# Homo sapiens GTF2H3, General transcription factor IIH subunit 3

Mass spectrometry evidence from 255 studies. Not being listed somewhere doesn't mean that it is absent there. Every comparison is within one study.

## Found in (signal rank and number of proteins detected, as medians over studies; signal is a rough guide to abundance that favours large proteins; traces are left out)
  soleus muscle: #1100 of 5800 (1 study)
  endothelial colony forming cells: #1900 of 8300 (1 study)
  iPSC-derived macrophages: #2000 of 9100 (1 study)
  Panc 10.05 cells: #2000 of 5500 (1 study)
  SK-N-BE(2) cells: #2500 of 7600 (1 study)
  LM2 cells: #2500 of 7400 (1 study)
  TIG-3 cells: #2400 of 6700 (1 study)
  SNU-C5 cells (Homo sapiens with Escherichia coli): #3200 of 9100 (1 study)
  SNU-C5 cells: #3100 of 8000 (1 study)
  Huh7 cells (Homo sapiens with MERS coronavirus): #2900 of 6900 (1 study)
  Huh7 cells (Homo sapiens with Severe acute respiratory syndrome coronavirus 2): #3100 of 7600 (1 study)
  293T cells: #3100 of 7600 (1 study)
  PEO1 cells: #2900 of 6300 (1 study)
  293T cells (Homo sapiens with Severe acute respiratory syndrome coronavirus 2): #3200 of 7600 (1 study)
  OV81.2 cells: #3100 of 7200 (1 study)
  AGS cells: #3000 of 6500 (2 studies, 1300 to 4600)
  low-grade serous ovarian cancer cells: #2200 of 3400 (1 study)
  D283 Med cells: #3800 of 9600 (1 study)
  A431 cells: #3500 of 8000 (2 studies, 3200 to 3700)
  BLM cells: #3400 of 7700 (1 study)
  OV231 cells: #3300 of 7200 (1 study)
  renal proximal tubular epithelial cells: #3100 of 6400 (1 study)
  cervical squamous cell carcinoma cells: #3100 of 6300 (1 study)
  Hs 578T cells: #3000 of 5800 (1 study)
  patient-derived tumoroids: #3200 of 6600 (1 study)
  MDA-MB-231-LM2 cells: #3000 of 5600 (1 study)
  SW620 cells: #3600 of 7900 (1 study)
  pancreatic cancer cells: #3400 of 7000 (2 studies, 3100 to 3600)
  MEG-01 cells: #3500 of 7300 (2 studies, 3200 to 3700)
  1321N1 cells: #4200 of 11000 (1 study)
  QBI-293 cells: #3400 of 7000 (1 study)
  LNCaP cells: #3600 of 7700 (2 studies, 1200 to 6100)
  HFFF-TERT fibroblasts (Homo sapiens with human cytomegalovirus): #3600 of 7300 (1 study)
  MDA-MB-231 cells: #3400 of 6600 (9 studies, middle half 3000 to 4700)
  KM12 cells: #3400 of 6700 (1 study)
  HT-29 cells: #4000 of 9100 (3 studies, 2300 to 5000)
  MV4-11 cells: #3900 of 8400 (2 studies, 3000 to 4800)
  Jurkat cells: #3800 of 8000 (4 studies, 3000 to 4300)
  melanoma cells: #3700 of 7400 (1 study)
  SK-MEL-28 cells: #4400 of 11000 (1 study)
  AML cells: #3400 of 6200 (2 studies, 3400 to 3500)
  H460 cells: #3500 of 6500 (1 study)
  Kasumi-1 cells: #2900 of 4500 (1 study)
  renal proximal tubular epithelial cells (Homo sapiens with BK polyomavirus): #3500 of 6400 (1 study)
  A2780 cells: #3800 of 7600 (2 studies, 3500 to 4200)
  HT-1080 cells: #4000 of 8500 (2 studies, 3900 to 4200)
  LPS141 cells: #4000 of 8200 (1 study)
  Huh7 cells: #3900 of 7900 (6 studies, 3100 to 5200)
  U1 cells (Homo sapiens with Human immunodeficiency virus 1): #3500 of 6400 (1 study)
  HAP1 cells: #3700 of 7100 (9 studies, middle half 3500 to 4500)
  PSN1 cells: #4200 of 8900 (1 study)
  Flp-In T-REx 293 cells: #4000 of 8300 (1 study)
  MOLM-13 cells: #3600 of 6600 (2 studies, 1800 to 5300)
  SK-MEL-147 cells: #3900 of 8000 (1 study)
  OCI-AML3 cells: #2800 of 4100 (1 study)
  lymphoma cell lines: #4300 of 9100 (1 study)
  fibroblasts (Homo sapiens with human cytomegalovirus): #3600 of 6600 (1 study)
  RKO cells: #3700 of 6600 (4 studies, 2600 to 4200)
  SK-BR-3 cells: #3400 of 5600 (1 study)
  JeKo-1 cells: #3400 of 5500 (1 study)
  LS180 cells: #4800 of 11000 (1 study)
  HL-60 cells: #3400 of 5500 (4 studies, 1800 to 4000)
  Caco-2 cells (Homo sapiens with Severe acute respiratory syndrome coronavirus 2): #3900 of 7400 (1 study)
  SUM159PT cells: #3400 of 5600 (2 studies, 3400 to 3500)
  A549 cells (Homo sapiens with Human adenovirus C serotype 5): #3400 of 5600 (1 study)
  CD4+ T cells: #4100 of 7700 (1 study)
  NCI-H2030 cells: #3800 of 6500 (2 studies, 3500 to 4000)
  K029A cells: #3800 of 6600 (1 study)
  trophectoderm-like cells: #4300 of 8600 (1 study)
  Hep3B2.1-7 cells: #3800 of 6600 (1 study)
  HCCLM3 cells: #3600 of 5800 (1 study)
  bone marrow plasma cells: #3600 of 5900 (1 study)
  Calu-3 cells (Homo sapiens with Severe acute respiratory syndrome coronavirus 2): #4100 of 7400 (3 studies, 3800 to 5000)
  OVCAR-3 cells: #4400 of 8700 (2 studies, 3200 to 5600)
  K562 cells: #3900 of 7000 (12 studies, middle half 3600 to 4300)
  HMC3 cells: #4200 of 8100 (2 studies, 3500 to 5000)
  MIA PaCa-2 cells: #3700 of 6100 (5 studies, 3000 to 3700)
  iPSC-derived neurons: #4300 of 8100 (2 studies, 3700 to 4800)
  MelJuSo cells: #3900 of 6700 (1 study)
  U937 cells: #3800 of 6400 (1 study)
  kidney endothelial cells: #4400 of 8500 (1 study)
  SW480 cells: #4300 of 8200 (4 studies, 3800 to 4700)
  Caco-2 cells: #4100 of 7100 (2 studies, 3900 to 4200)
  A375 cells: #4300 of 8000 (5 studies, 2800 to 5200)
  MEL202 R625G-DEG cells: #4300 of 7900 (1 study)
  T-REx-293 cells: #4600 of 8900 (1 study)
  cardiac endothelial cells: #4500 of 8400 (1 study)
  SU.86.86 cells: #4400 of 7900 (1 study)
  BT-474 cells: #4300 of 7700 (2 studies, 3300 to 5300)
  peripheral blood mononuclear cells: #3800 of 5900 (1 study)
  HEK293 cells: #4400 of 8200 (13 studies, middle half 3900 to 5100)
  lung endothelial cells: #4600 of 8500 (1 study)
  T47D cells: #3700 of 5600 (1 study)
  NCI-H1975 cells: #4400 of 7900 (1 study)
  mobilized peripheral blood CD34+ cells: #4500 of 8300 (1 study)
  Calu-3 cells: #4300 of 7400 (2 studies, 3500 to 5100)
  SNU-423 cells: #4100 of 6600 (1 study)
  CD8+ CAR-T cells: #4000 of 6400 (1 study)
  HFFF-TERT fibroblasts (Homo sapiens with Human betaherpesvirus 5): #4300 of 7000 (2 studies, 3900 to 4600)
  Mast97 cells: #4800 of 8700 (1 study)
  SW1990 cells: #4300 of 7000 (1 study)
  ovarian clear cell carcinoma cells: #4000 of 6100 (1 study)
  brain endothelial cells: #4700 of 8500 (1 study)
  LNCaP AI cells: #4200 of 6700 (1 study)
  HEK293T cells: #4500 of 7600 (9 studies, middle half 4100 to 5100)
  T24 cells: #4500 of 7700 (2 studies, 3300 to 5800)
  foreskin fibroblasts: #4900 of 9000 (1 study)
  AsPC-1 cells: #4200 of 6700 (1 study)
  SK-MEL-2 cells: #4200 of 6600 (1 study)
  KYSE-270 cells: #4700 of 8300 (1 study)
  cerebral organoids: #4600 of 7800 (1 study)
  GSC456 glioblastoma stem cells: #4400 of 7000 (1 study)
  prostate cancer cells: #5100 of 9600 (1 study)
  embryonic stem cells: #4700 of 8100 (4 studies, 4400 to 6700)
  KCNR cells: #4900 of 8700 (1 study)
  dermal fibroblasts: #4400 of 7200 (2 studies, 3500 to 5400)
  colon cancer cells: #4100 of 6100 (1 study)
  DLD-1 cells: #5100 of 9300 (2 studies, 4600 to 5500)
  CD34+ hematopoietic stem/progenitor cells: #4400 of 7000 (1 study)
  WM239A cells: #4500 of 7100 (1 study)
  HCT116 cells: #4600 of 7400 (11 studies, middle half 3500 to 4900)
  A-498 cells: #4600 of 7400 (1 study)
  HFFF-TERT fibroblasts: #4400 of 6900 (2 studies, 4000 to 4900)
  iPSC-derived cardiomyocytes: #5000 of 8800 (2 studies, 4100 to 5900)
  MCF10A cells: #4500 of 7200 (5 studies, 2900 to 5100)
  HUVEC: #5000 of 8900 (2 studies, 4600 to 5400)
  leukemic stem/progenitor cells: #4700 of 7800 (1 study)
  liver sinusoidal endothelial cells: #4400 of 6800 (1 study)
  cultured cancer cells: #4900 of 8300 (1 study)
  skin fibroblasts: #4600 of 7300 (2 studies, 3000 to 6100)
  aortic endothelial cells: #5000 of 8600 (1 study)
  SH-SY5Y cells: #5100 of 9000 (6 studies, 4000 to 5800)
  MDA-MB-468 cells: #4900 of 8200 (2 studies, 3900 to 5900)
  TEX cells: #4400 of 6800 (1 study)
  NALM-6 cells: #4900 of 8100 (1 study)
  U2OS cells: #5000 of 8700 (3 studies, 4500 to 5500)
  liver endothelial cells: #5000 of 8400 (1 study)
  Panc-1 cells: #4500 of 6800 (4 studies, 3400 to 5700)
  MD55A3 cells: #4800 of 7700 (1 study)
  MOLT-4 cells: #4300 of 6100 (1 study)
  RC-K8 cells: #4900 of 7800 (1 study)
  N/TERT-1 keratinocytes: #4600 of 6900 (1 study)
  skin tumor: #4400 of 6500 (1 study)
  1BR3-hTERT cells: #4800 of 7400 (1 study)
  cancer cell lines: #4500 of 6600 (1 study)
  Merkel cell carcinoma xenograft tumor (Homo sapiens with Mus musculus): #5700 of 11000 (1 study)
  A549 cells (Homo sapiens with Simian adenovirus Y25 with Severe acute respiratory syndrome coronavirus 2): #4400 of 6400 (1 study)
  organotypic epidermis: #4500 of 6700 (1 study)
  GAMG cells: #4800 of 7400 (1 study)
  MM.1S cells: #4900 of 7600 (2 studies, 4800 to 5000)
  A549 cells: #5000 of 8100 (4 studies, 4300 to 6400)
  induced pluripotent stem cells: #5000 of 8000 (6 studies, 4200 to 6700)
  HepG2 cells: #5100 of 8200 (6 studies, 3500 to 5200)
  MAST109 cells: #5200 of 8700 (1 study)
  Ramos cells: #4600 of 6700 (2 studies, 4500 to 4700)
  osteosarcoma cells: #4800 of 7100 (1 study)
  MCF7 and T47D cells: #4900 of 7400 (1 study)
  A549 cells (Homo sapiens with Influenza A virus): #5300 of 8800 (2 studies, 4500 to 6200)
  mesenchymal stem cells: #4900 of 7500 (1 study)
  NCI-H1568 cells: #4800 of 7200 (1 study)
  gastric cancer cell lines: #5000 of 7500 (1 study)
  glioma stem cells: #5300 of 8500 (2 studies, 4700 to 5800)
  KM12C cells: #4700 of 6800 (1 study)
  blood outgrowth endothelial cells: #5200 of 8300 (1 study)
  fibroblasts: #5000 of 7600 (1 study)
  PC-3 cells: #5000 of 7500 (3 studies, 1300 to 6200)
  giant cell tumor of bone cells: #4900 of 7000 (1 study)
  cholangiocytes: #5000 of 7500 (1 study)
  microglia: #5000 of 7200 (1 study)
  OCI-Ly1 cells: #5200 of 7900 (1 study)
  valve interstitial cells: #5200 of 7600 (1 study)
  T-ALL cells: #5100 of 7500 (1 study)
  MCF-7 cells: #5300 of 8000 (7 studies, 3400 to 5700)
  HaCaT cells: #5600 of 9000 (2 studies, 5500 to 5800)
  ARPE-19 cells: #5500 of 8300 (1 study)
  kidney tubular epithelial cells: #5800 of 9200 (1 study)
  Flp-In 293 cells: #5300 of 7700 (1 study)
  OPM-2 cells: #5500 of 8100 (1 study)
  SW1463 cells: #5600 of 8600 (1 study)
  iPSC-derived neural cells: #5600 of 8300 (1 study)
  HEK293 Flp-In cells: #5700 of 8400 (1 study)
  lentoid bodies: #6000 of 8700 (1 study)
  IMR-90 cells: #5900 of 8500 (1 study)
  embryoid bodies: #6500 of 9500 (1 study)

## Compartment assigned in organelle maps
  nucleus: U2OS cells, NCI-H1568 cells, NCI-H1975 cells, NCI-H2009 cells, NCI-H727 cells, Flp-In 293 cells, HEK293 cells, iNeurons
  nucleosol: HCC827 cells, MCF7 cells, NCI-H322 cells

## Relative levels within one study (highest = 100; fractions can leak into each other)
  HLF cells 100, Hep3B cells 97, HepG2 cells 82, HuH-6 cells 82, down to SNU-387 cells 42
  Panc 10.05 cells 100, MIA PaCa-2 cells 27, AsPC-1 cells 23, PANC-1 cells 22, down to HPAC cells 20
  HLF cells 100, Hep3B cells 97, HepG2 cells 82, Huh-6 cells 82, down to SNU-387 cells 42
  MOLM-16 cells 100, K562 cells 79, NOMO-1 cells 48

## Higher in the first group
  HA-tagged Orf9b expression vs mock, in TOM70 knockdown cells [human HEK293 cells grown on galactose medium]: quantified only in KD Orf9b (n=4)
  hypoxia (1% O2, 1 week) vs normoxia (21% O2) [human HEK293 wild-type cells]: 1.8-fold (n=3)
  HCMV infection (72 h) vs mock, in wild-type cells [human HFF-1 foreskin fibroblasts]: 1.5-fold (n=4)
  day 7 of differentiation vs day 0 iPSCs [human Ff-I01 iPSCs differentiated into hepatocyte-like cells in 2D culture]: 1.4-fold (n=3)
  day 13 of differentiation vs day 0 iPSCs [human Ff-I01 iPSCs differentiated into hepatocyte-like cells in 2D culture]: 1.3-fold (n=3)
  day 17 of differentiation vs day 0 iPSCs [human Ff-I01 iPSCs differentiated into hepatocyte-like cells in 2D culture]: 1.6-fold (n=2)
  activation for 6 h vs unstimulated [human Jurkat T cells]: 1.6-fold (n=3)
  hepatocellular carcinoma tumor vs adjacent non-tumor tissue [liver tissue from patients with hepatocellular carcinoma]: 1.8-fold (n=124)
  doxycycline-induced CDS2 knockout vs DMSO vehicle [human OMM2.5 uveal melanoma cells expressing Cas9 with a doxycycline-inducible CDS2 sgRNA]: 1.3-fold (n=3)

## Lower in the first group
  polychromatophilic stage vs late basophilic stage [FACS-sorted erythroid cells from in vitro differentiation of human CD34+ hematopoietic stem and progenitor cells]: 1.6-fold (n=4)
  5 µM FRB44 vs untreated [patient-derived GNS166 glioma stem cells cultured as adherent neural stem cell cultures]: 1.7-fold (n=4)
  CB039 (24 h) vs DMSO [human HCT-116 colon cancer cells]: 1.6-fold (n=4)
  indisulam (24 h) vs DMSO [human HCT116 cells]: 2.7-fold (n=6)
  CSC-enriched spheroids in serum-free 3D culture vs adherent parental cells in serum-containing medium [human HCT116 colorectal cancer cells]: 2.8-fold (n=3)
  Inflachromene (5 days) vs untreated [proliferative early-passage human IMR90 lung fibroblasts]: 2.1-fold (n=3)
  DMAG-17 (3 days) vs untreated [proliferative early-passage human IMR90 lung fibroblasts]: 1.5-fold (n=3)
  induced hepatocytes vs iPSCs, both control [induced hepatocytes differentiated from human iPSCs in culture vs human induced pluripotent stem cells]: quantified only in iPSC control (n=5)
  day 2 vs day 0 of neuronal differentiation [H9 human embryonic stem cells differentiating into induced neurons by NGN2 induction]: 1.5-fold (n=2)
  day 8 vs day 0 of neuronal differentiation [H9 human embryonic stem cells differentiating into induced neurons by NGN2 induction]: 1.8-fold (n=2)
  day 10 vs day 0 of neuronal differentiation [H9 human embryonic stem cells differentiating into induced neurons by NGN2 induction]: 1.7-fold (n=2)
  day 12 vs day 0 of neuronal differentiation [H9 human embryonic stem cells differentiating into induced neurons by NGN2 induction]: 1.5-fold (n=2)
  day 7 of neuronal induction vs undifferentiated iPSCs [human iPSC-derived cells carrying doxycycline-inducible NGN2, cultured feeder-free]: 1.6-fold (n=3)
  ATP6V1E1 knockdown vs non-targeting control [lysosomes isolated by Lyso-IP from human K562 CRISPRi cells (total lysosomal extract)]: 1.9-fold (n=3)
  sotorasib (5 days) vs DMSO [human pancreatic ductal adenocarcinoma cells]: 2.1-fold (n=3)
  day 3 vs day 0 of neuronal induction, 2D culture [human ReNcell neural stem cells differentiated into neurons]: 1.5-fold (n=2)
  day 8 vs day 0 of neuronal induction, 2D culture [human ReNcell neural stem cells differentiated into neurons]: 1.7-fold (n=2)
  day 18 vs day 0 of neuronal induction, 2D culture [human ReNcell neural stem cells differentiated into neurons]: 1.6-fold (n=2)

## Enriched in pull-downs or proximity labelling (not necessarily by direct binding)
  3xFLAG-AMBRA1 pull-down vs 3xFLAG alone, both with pevonedistat [anti-FLAG pull-downs from human BT-16 atypical teratoid rhabdoid tumor cells]: quantified only in BT16 AMBRA1 inhibitor (n=5)
  3xFLAG-AMBRA1 pull-down vs 3xFLAG alone, both with pevonedistat [anti-FLAG pull-downs from human CHLA-06 atypical teratoid rhabdoid tumor cells]: 2.1-fold (n=5)
  3xFLAG-AMBRA1 pull-down vs 3xFLAG alone, both with pevonedistat [anti-FLAG pull-downs from human CHLA-266 atypical teratoid rhabdoid tumor cells]: quantified only in CHLA266 AMBRA1 inhibitor (n=5)
  TCL1A antibody pull-down vs IgG isotype control [immunoprecipitates from human chronic lymphocytic leukemia cells vs immunoprecipitates from human B-cell lysates]: quantified only in CLL TCL1A IP (n=3)
  anti-FLAG (FLAG-TCF7L1) pull-down vs IgG control [chromatin immunoprecipitates from doxycycline-induced human H9-TCF7L1 embryonic stem cells]: quantified only in FLAG-TCF7L1 (n=3)
  anti-IGF2BP3 pull-down vs control IgG, DMSO vehicle [anti-IGF2BP3 or control IgG immunoprecipitates from human HCT116 cells]: quantified only in IGF2BP3 DMSO (n=3)
  anti-IGF2BP3 pull-down vs control IgG, tunicamycin [anti-IGF2BP3 or control IgG immunoprecipitates from human HCT116 cells]: quantified only in IGF2BP3 tunicamycin (n=3)
  anti-IGF2BP3 pull-down with RNase wash vs control IgG, DMSO vehicle [anti-IGF2BP3 or control IgG immunoprecipitates from human HCT116 cells]: quantified only in IGF2BP3 DMSO RNase (n=3)
  AS25 monobody pull-down vs HA4 Y87A control monobody pull-down [streptavidin pull-downs with biotinylated monobodies from human K562 cell lysate]: 2.2-fold (n=3)
  XPC-GFP pull-down vs GFP-NLS pull-down, both UV-C irradiated [anti-GFP pull-downs from human U2OS (FRT) XPC-knockout cells expressing GFP-tagged proteins]: quantified only in XPC, UV (n=4)

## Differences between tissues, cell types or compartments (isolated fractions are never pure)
  nucleus vs cytosol, resting cells [Homo sapiens CD4+ T cells]: 2.9-fold higher (n=3)
  nuclear fraction vs cytoplasmic fraction [Homo sapiens HEK293F cells]: 7.4-fold higher (n=4)
  hiPS cells vs HEK293 cells, both carrying inducible KRAB-dCas9 [Homo sapiens]: 5.9-fold lower (n=3)